## Erythrocyte membrane protein band 4.1 like 1 (EPB41L1), Bos taurus [F1N611]

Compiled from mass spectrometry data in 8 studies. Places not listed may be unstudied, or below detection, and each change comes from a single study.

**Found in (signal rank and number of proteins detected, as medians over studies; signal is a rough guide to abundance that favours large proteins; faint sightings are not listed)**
arcuate nucleus | #100 of 4300 (1 study)
cerebral cortex | #320 of 1200 (1 study)
kidney | #850 of 5200 (1 study)
submandibular gland | #880 of 3100 (1 study)
testis | #1600 of 4400 (1 study)
anterior pituitary | #2400 of 3800 (1 study)

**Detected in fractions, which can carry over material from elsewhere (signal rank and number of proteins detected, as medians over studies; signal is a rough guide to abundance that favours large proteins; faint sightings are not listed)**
lens cortex, insoluble fraction | #140 of 1200 (1 study)
lens cortex, soluble fraction | #180 of 710 (1 study)
rod outer segments, membranes | #640 of 2900 (1 study)